== Os03g0355600 protein (Os03g0355600) in Oryza sativa [Q0DRT9] ==

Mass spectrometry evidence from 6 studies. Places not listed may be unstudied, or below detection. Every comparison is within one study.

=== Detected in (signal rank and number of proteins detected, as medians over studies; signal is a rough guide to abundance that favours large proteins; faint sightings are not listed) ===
seedling [no. 500 of 4200 (1 study)]
shoot [no. 530 of 4300 (1 study)]
shoot (Oryza sativa with Rhizoctonia solani) [no. 540 of 4300 (1 study)]
leaf [no. 990 of 7700 (4 studies, 680 to 5000)]
seed [no. 1100 of 6000 (1 study)]

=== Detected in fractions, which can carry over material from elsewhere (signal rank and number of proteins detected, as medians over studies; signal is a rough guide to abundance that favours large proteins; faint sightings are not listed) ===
shoot, extracellular vesicles (Oryza sativa with Rhizoctonia solani) [no. 400 of 3300 (1 study)]
shoot, extracellular vesicles [no. 460 of 3900 (1 study)]

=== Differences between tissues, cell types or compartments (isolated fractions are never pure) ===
seed vs leaf — Oryza sativa — 1.5x lower (n=3)